== PA4502 (Probable binding protein component of ABC transporter), Pseudomonas aeruginosa ==

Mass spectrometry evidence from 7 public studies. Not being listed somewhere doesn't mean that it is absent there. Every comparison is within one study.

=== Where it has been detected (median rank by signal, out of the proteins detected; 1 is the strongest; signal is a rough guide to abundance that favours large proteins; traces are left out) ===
* cultured cells	#1300 of 3300 (7 studies, 420 to 2200)
* cultured cells (Pseudomonas aeruginosa with Pseudomonas phage phiKZ)	#2300 of 3300 (1 study)

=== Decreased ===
* aztreonam (4 h) vs untreated 4 h control [Pseudomonas aeruginosa clinical isolate LESB58 grown in cation-adjusted Mueller-Hinton broth]: 12x (n=4)
* carbenicillin (4 h) vs untreated 4 h control [Pseudomonas aeruginosa clinical isolate LESB58 grown in cation-adjusted Mueller-Hinton broth]: 3.5x (n=4)
* piperacillin (4 h) vs untreated 4 h control [Pseudomonas aeruginosa clinical isolate LESB58 grown in cation-adjusted Mueller-Hinton broth]: 11x (n=4)
* carbenicillin (4 h) vs untreated 4 h control [Pseudomonas aeruginosa clinical isolate LESlike1 grown in cation-adjusted Mueller-Hinton broth]: 1.8x (n=4)